**Caveolin-1 TurboID proximity labelling in untreated mouse embryonic fibroblasts compared with a negative-control pull-down**

Mouse embryonic fibroblasts expressing caveolin-1 fused to the TurboID biotin ligase were used to label proteins near the bait, which were then captured on streptavidin and compared with a general negative-control pull-down. Caveolin-1 is the main structural protein of caveolae, the small flask-shaped invaginations of the plasma membrane. The study examines how caveolin-1 moves from caveolae to lipid droplets when cells take up lipids such as oleic acid and cholesterol; these cells received no lipid treatment.

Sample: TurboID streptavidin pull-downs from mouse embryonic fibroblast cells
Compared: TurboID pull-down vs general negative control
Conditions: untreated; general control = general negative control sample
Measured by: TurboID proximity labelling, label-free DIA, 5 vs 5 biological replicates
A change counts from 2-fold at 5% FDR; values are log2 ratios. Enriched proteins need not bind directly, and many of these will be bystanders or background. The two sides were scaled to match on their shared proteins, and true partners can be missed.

Of 6178 proteins tested, 183 were enriched.

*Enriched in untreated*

| gene name | protein | log2 ratio | q |
| --- | --- | --- | --- |
| Cav1 | Caveolin-1 | +9.3 | 0.0007 |
| Plin1 | Perilipin-1 | +6.0 | 0.0007 |
| Kctd12 | BTB/POZ domain-containing protein KCTD12 | +3.1 | 0.01 |
| Cyb5r2 | NADH-cytochrome b5 reductase 2 | +3.1 | 0.05 |
| Suco | SUN domain-containing ossification factor | +3.0 | 0.0007 |
| Ifitm3 | Interferon-induced transmembrane protein 3 | +2.9 | 0.007 |
| Iah1 | Isoamyl acetate-hydrolyzing esterase 1 homolog | +2.9 | 0.03 |
| Cpm | Carboxypeptidase M | +2.8 | 0.02 |
| Lamb1 | Laminin subunit beta-1 | +2.8 | 0.0007 |
| Atf6 | Cyclic AMP-dependent transcription factor ATF-6 alpha | +2.8 | 0.02 |
| Rhoc | Rho-related GTP-binding protein RhoC | +2.7 | 0.03 |
| Usp18 | Ubl carboxyl-terminal hydrolase 18 | +2.7 | 0.03 |
| Hnrnpu | Heterogeneous nuclear ribonucleoprotein U | +2.7 | 0.0007 |
| Ptgs2 | Prostaglandin G/H synthase 2 | +2.6 | 0.003 |
| Ckap4 | Cytoskeleton-associated protein 4 | +2.5 | 0.002 |
| Sptbn2 | Spectrin beta chain | +2.5 | 0.02 |
| Stag1 | Cohesin subunit SA-1 | +2.5 | 0.05 |
| Thrap3 | Thyroid hormone receptor-associated protein 3 | +2.4 | 0.006 |
| Mia3 | Transport and Golgi organization protein 1 homolog | +2.4 | 0.02 |
| Tead3 | Transcriptional enhancer factor TEF-5 | +2.4 | 0.03 |
| Ikbip | Inhibitor of nuclear factor kappa-B kinase-interacting protein | +2.3 | 0.02 |
| Lamc1 | Laminin subunit gamma-1 | +2.2 | 0.003 |
| Prdx4 | Peroxiredoxin-4 | +2.2 | 0.006 |
| Tgfb1 | Transforming growth factor beta-1 proprotein | +2.2 | 0.04 |
| Ifit1 | Antiviral innate immune response effector IFIT1 | +2.1 | 0.02 |
| Gar1 | H/ACA ribonucleoprotein complex subunit 1 | +2.1 | 0.04 |
| Nutf2 | Nuclear transport factor 2 | +2.0 | 0.03 |
| Ndfip1 | NEDD4 family-interacting protein 1 | +2.0 | 0.03 |
| Fbn1 | Fibrillin-1 | +2.0 | 0.03 |
| Cp | Ceruloplasmin | +2.0 | 0.03 |
| Ecm1 | Extracellular matrix protein 1 | +2.0 | 0.006 |
| Tor1aip1 | Torsin-1A-interacting protein 1 | +2.0 | 0.005 |
| Adam9 | Disintegrin and metalloproteinase domain-containing protein 9 | +2.0 | 0.01 |
| Txndc15 | Thioredoxin domain-containing protein 15 | +2.0 | 0.04 |
| Col4a2 | Collagen alpha-2(IV) chain | +1.9 | 0.007 |
| Dsp | Desmoplakin | +1.9 | 0.03 |
| App | Amyloid-beta precursor protein | +1.9 | 0.02 |
| Gba1 | Lysosomal acid glucosylceramidase | +1.9 | 0.02 |
| Thbs1 | Thrombospondin-1 | +1.9 | 0.007 |
| Senp1 | Sentrin-specific protease 1 | +1.8 | 0.03 |
| Abhd5 | 1-acylglycerol-3-phosphate O-acyltransferase ABHD5 | +1.8 | 0.04 |
| Pithd1 | PITH domain-containing protein 1 | +1.8 | 0.05 |
| Erlec1 | Endoplasmic reticulum lectin 1 | +1.8 | 0.01 |
| Fkbp10 | Peptidyl-prolyl cis-trans isomerase FKBP10 | +1.8 | 0.02 |
| Itgb1 | Integrin beta-1 | +1.8 | 0.01 |
| Postn | Periostin | +1.8 | 0.03 |
| Cpe | Carboxypeptidase E | +1.8 | 0.01 |
| Tmem43 | Transmembrane protein 43 | +1.8 | 0.007 |
| Mia2 | Melanoma inhibitory activity protein 2 | +1.8 | 0.02 |
| Gprc5a | Retinoic acid-induced protein 3 | +1.7 | 0.04 |
| Xrn2 | 5'-3' exoribonuclease 2 | +1.7 | 0.01 |
| Nomo1 | BOS complex subunit NOMO1 | +1.7 | 0.01 |
| Tuft1 | Tuftelin | +1.7 | 0.03 |
| Cmpk2 | UMP-CMP kinase 2, mitochondrial | +1.7 | 0.02 |
| Calu | Calumenin | +1.6 | 0.02 |
| Uggt1 | UDP-glucose:glycoprotein glucosyltransferase 1 | +1.6 | 0.008 |
| Ybx3 | Y-box-binding protein 3 | +1.6 | 0.03 |
| Plgrkt | Plasminogen receptor (KT) | +1.6 | 0.02 |
| Tor1b | Torsin-1B | +1.6 | 0.02 |
| Hs6st2 | Heparan-sulfate 6-O-sulfotransferase 2 | +1.6 | 0.02 |
| Tmem59 | Transmembrane protein 59 | +1.6 | 0.02 |
| Itgav | Integrin alpha-V | +1.6 | 0.02 |
| Tor3a | Torsin-3A | +1.6 | 0.02 |
| Insr | Insulin receptor | +1.6 | 0.03 |
| Ero1a | ERO1-like protein alpha | +1.6 | 0.02 |
| Gla | Alpha-galactosidase A | +1.6 | 0.04 |
| Blmh | Bleomycin hydrolase | +1.6 | 0.02 |
| Selenbp2 | Selenium-binding protein 2 | +1.6 | 0.04 |
| Ckmt1 | Creatine kinase U-type, mitochondrial | +1.6 | 0.05 |
| Sumf1 | Formylglycine-generating enzyme | +1.6 | 0.02 |
| Ptx3 | Pentraxin-related protein PTX3 | +1.5 | 0.03 |
| Jup | Junction plakoglobin | +1.5 | 0.04 |
| Tnc | Tenascin | +1.5 | 0.04 |
| Plec | Plectin | +1.5 | 0.04 |
| Rusc2 | AP-4 complex accessory subunit RUSC2 | +1.5 | 0.04 |
| Edem1 | ER degradation-enhancing alpha-mannosidase-like protein 1 | +1.5 | 0.02 |
| Got2 | Aspartate aminotransferase, mitochondrial | +1.5 | 0.01 |
| Acp2 | Lysosomal acid phosphatase | +1.5 | 0.02 |
| Col8a1 | Collagen alpha-1(VIII) chain | +1.5 | 0.03 |
| Clstn1 | Calsyntenin-1 | +1.5 | 0.02 |
| Lgalsl | Galectin-related protein | +1.5 | 0.05 |
| Ctsd | Cathepsin D | +1.5 | 0.02 |
| Asph | Aspartyl/asparaginyl beta-hydroxylase | +1.5 | 0.01 |
| Safb | Scaffold attachment factor B1 | +1.5 | 0.04 |
| Capza2 | F-actin-capping protein subunit alpha-2 | +1.5 | 0.04 |
| Oas1a | 2'-5'-oligoadenylate synthase 1A | +1.5 | 0.03 |
| Slc25a24 | Mitochondrial adenyl nucleotide antiporter SLC25A24 | +1.5 | 0.03 |
| Mlec | Malectin | +1.5 | 0.02 |
| Serpinb13 | Serpin B13 | +1.5 | 0.03 |
| Gvin1 | Interferon-induced very large GTPase 1 | +1.5 | 0.03 |
| Erp44 | Endoplasmic reticulum resident protein 44 | +1.5 | 0.02 |
| Saraf | Store-operated calcium entry-associated regulatory factor | +1.5 | 0.04 |
| Cln5 | Bis(monoacylglycero)phosphate synthase CLN5 | +1.4 | 0.02 |
| Aplp2 | Amyloid beta precursor like protein 2 | +1.4 | 0.03 |
| Lman1 | Protein ERGIC-53 | +1.4 | 0.01 |
| Hnrnpul2 | Heterogeneous nuclear ribonucleoprotein U-like protein 2 | +1.4 | 0.03 |
| Sel1l | Protein sel-1 homolog 1 | +1.4 | 0.04 |
| P4ha1 | Prolyl 4-hydroxylase subunit alpha-1 | +1.4 | 0.02 |
| Col4a1 | Collagen alpha-1(IV) chain | +1.4 | 0.04 |
| Pdia6 | Protein disulfide-isomerase A6 | +1.4 | 0.02 |
| Brox | BRO1 domain-containing protein BROX | +1.4 | 0.02 |
| Hspa13 | Heat shock 70 kDa protein 13 | +1.4 | 0.02 |
| Mrpl38 | Large ribosomal subunit protein mL38 | +1.4 | 0.02 |
| Prrc2a | Protein PRRC2A | +1.4 | 0.04 |
| Gphn | Gephyrin | +1.4 | 0.03 |
| Hspa5 | Endoplasmic reticulum chaperone BiP | +1.4 | 0.02 |
| Zdhhc20 | Palmitoyltransferase ZDHHC20 | +1.4 | 0.05 |
| Selenon | Selenoprotein N | +1.4 | 0.05 |
| Atp6ap1 | V-type proton ATPase subunit S1 | +1.3 | 0.03 |
| Pofut2 | GDP-fucose protein O-fucosyltransferase 2 | +1.3 | 0.02 |
| Canx | Calnexin | +1.3 | 0.02 |
| Cnot4 | CCR4-NOT transcription complex subunit 4 | +1.3 | 0.03 |
| Bnip3l | BCL2/adenovirus E1B 19 kDa protein-interacting protein 3-like | +1.3 | 0.04 |
| Vdac2 | Non-selective voltage-gated ion channel VDAC2 | +1.3 | 0.05 |
| Golm1 | Golgi membrane protein 1 | +1.3 | 0.03 |
| Agrn | Agrin | +1.3 | 0.03 |
| Ythdf1 | YTH domain-containing family protein 1 | +1.3 | 0.03 |
| Zranb2 | Zinc finger Ran-binding domain-containing protein 2 | +1.3 | 0.05 |
| Ndst1 | Bifunctional heparan sulfate N-deacetylase/N-sulfotransferase 1 | +1.3 | 0.03 |
| Clcc1 | Chloride channel CLIC-like protein 1 | +1.3 | 0.03 |
| Fkbp9 | Peptidyl-prolyl cis-trans isomerase FKBP9 | +1.3 | 0.02 |
| Sqstm1 | Sequestosome-1 | +1.3 | 0.02 |
| Sun2 | SUN domain-containing protein 2 | +1.3 | 0.02 |
| Sun1 | SUN domain-containing protein 1 | +1.3 | 0.03 |
| Gbp2 | Guanylate-binding protein 2 | +1.3 | 0.03 |
| Vim | Vimentin | +1.3 | 0.03 |
| Pdia3 | Protein disulfide-isomerase A3 | +1.3 | 0.02 |
| Cdkn2aip | CDKN2A-interacting protein | +1.3 | 0.03 |
| Pdia5 | Protein disulfide-isomerase A5 | +1.3 | 0.02 |
| Capza1 | F-actin-capping protein subunit alpha-1 | +1.3 | 0.03 |
| Tmed9 | Transmembrane emp24 domain-containing protein 9 | +1.3 | 0.02 |
| Pdia4 | Protein disulfide-isomerase A4 | +1.3 | 0.03 |
| Soat1 | Sterol O-acyltransferase 1 | +1.3 | 0.03 |
| Txndc5 | Thioredoxin domain-containing protein 5 | +1.3 | 0.02 |
| Ptgs1 | Prostaglandin G/H synthase 1 | +1.2 | 0.03 |
| Ncoa3 | Nuclear receptor coactivator 3 | +1.2 | 0.04 |
| Arglu1 | Arginine and glutamate-rich protein 1 | +1.2 | 0.02 |
| Fbl | rRNA 2'-O-methyltransferase fibrillarin | +1.2 | 0.02 |
| Atp6v0d1 | V-type proton ATPase subunit d 1 | +1.2 | 0.03 |
| Eogt | EGF domain-specific O-linked N-acetylglucosamine transferase | +1.2 | 0.03 |
| Smtn | Smoothelin | +1.2 | 0.03 |
| Hsp90b1 | Endoplasmin | +1.2 | 0.02 |
| Lrpap1 | Alpha-2-macroglobulin receptor-associated protein | +1.2 | 0.05 |
| Ccdc47 | PAT complex subunit CCDC47 | +1.2 | 0.02 |
| Ran | GTP-binding nuclear protein Ran | +1.2 | 0.04 |
| Serpinb5 | Serpin B5 | +1.2 | 0.05 |
| Hyou1 | Hypoxia up-regulated protein 1 | +1.2 | 0.02 |
| Ncl | Nucleolin | +1.2 | 0.03 |
| Fabp5 | Fatty acid-binding protein 5 | +1.2 | 0.04 |
| Igf1r | Insulin-like growth factor 1 receptor | +1.2 | 0.04 |
| Vdac3 | Non-selective voltage-gated ion channel VDAC3 | +1.2 | 0.03 |
| Rps2 | Small ribosomal subunit protein uS5 | +1.2 | 0.04 |
| Bclaf1 | Bcl-2-associated transcription factor 1 | +1.2 | 0.05 |
| Fkbp11 | Peptidyl-prolyl cis-trans isomerase FKBP11 | +1.2 | 0.04 |
| Actb | Actin, cytoplasmic 1 | +1.1 | 0.03 |
| Actbl2 | Beta-actin-like protein 2 | +1.1 | 0.04 |
| Lcp1 | Plastin-2 | +1.1 | 0.04 |
| Rpn1 | Dolichyl-diphosphooligosaccharide--protein glycosyltransferase subunit 1 | +1.1 | 0.02 |
| Tor1aip2 | Torsin-1A-interacting protein 2 | +1.1 | 0.03 |
| P4hb | Protein disulfide-isomerase | +1.1 | 0.03 |
| Rpl11 | Large ribosomal subunit protein uL5 | +1.1 | 0.03 |
| Rcn1 | Reticulocalbin-1 | +1.1 | 0.04 |
| Rpl38 | Large ribosomal subunit protein eL38 | +1.1 | 0.04 |
| Glce | D-glucuronyl C5-epimerase | +1.1 | 0.04 |
| Dld | Dihydrolipoyl dehydrogenase, mitochondrial | +1.1 | 0.03 |
| Igf2r | Cation-independent mannose-6-phosphate receptor | +1.1 | 0.05 |
| Pdlim5 | PDZ and LIM domain protein 5 | +1.1 | 0.03 |
| Tmx3 | Protein disulfide-isomerase TMX3 | +1.1 | 0.03 |
| Mcts2 | Malignant T-cell-amplified sequence 2 | +1.1 | 0.04 |
| Sec63 | Translocation protein SEC63 homolog | +1.1 | 0.04 |
| Vdac1 | Non-selective voltage-gated ion channel VDAC1 | +1.1 | 0.02 |
| Acta1 | Actin, alpha skeletal muscle | +1.1 | 0.04 |
| Septin2 | Septin-2 | +1.1 | 0.04 |
| Shmt2 | Serine hydroxymethyltransferase, mitochondrial | +1.1 | 0.04 |
| Ncstn | Nicastrin | +1.1 | 0.04 |
| Fbxo6 | F-box only protein 6 | +1.1 | 0.04 |
| Tpp1 | Tripeptidyl-peptidase 1 | +1.0 | 0.04 |
| Hnrnpa2b1 | Heterogeneous nuclear ribonucleoproteins A2/B1 | +1.0 | 0.05 |
| H2-K1 | H-2 class I histocompatibility antigen, K-B alpha chain | +1.0 | 0.04 |
| Plxna1 | Plexin-A1 | +1.0 | 0.03 |
| Bub1 | Mitotic checkpoint serine/threonine-protein kinase BUB1 | +1.0 | 0.04 |
| Eif2s3x | Eukaryotic translation initiation factor 2 subunit 3, X-linked | +1.0 | 0.03 |
| Ifrd1 | Interferon-related developmental regulator 1 | +1.0 | 0.04 |

Caveolin-1 itself dominates, as expected for the bait, and the enriched set includes ER folding and quality-control proteins (BiP, PDIA3, CKAP4, ERLEC1), consistent with caveolin-1 being made in the ER. Insulin receptor and carboxypeptidase M, both associated with caveolae or membrane rafts, and the lipid droplet coat protein perilipin-1 are also enriched. This is a proximity enrichment, so it reflects nearness to caveolin-1 rather than how much of each protein the cells contain.